RTCB RNA-splicing ligase RtcB homolog, Equus caballus

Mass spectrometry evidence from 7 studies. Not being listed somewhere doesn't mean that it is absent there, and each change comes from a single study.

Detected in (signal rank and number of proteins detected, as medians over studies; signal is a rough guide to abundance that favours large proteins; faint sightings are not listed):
  myofibroblasts — #320 of 3200 (1 study)
  right ventricle — #740 of 4600 (1 study)
  endometrium — #550 of 2000 (1 study)
  left atrium — #720 of 3100 (3 studies, 590 to 980)
  left ventricle — #790 of 3600 (2 studies, 700 to 880)
  right atrium — #870 of 3900 (2 studies, 730 to 1000)
  superficial digital flexor tendon — #1100 of 4600 (1 study)
  common digital extensor tendon — #1100 of 3800 (1 study)
  deep digital flexor tendon — #1100 of 3900 (1 study)
  articular cartilage — #1100 of 3000 (1 study)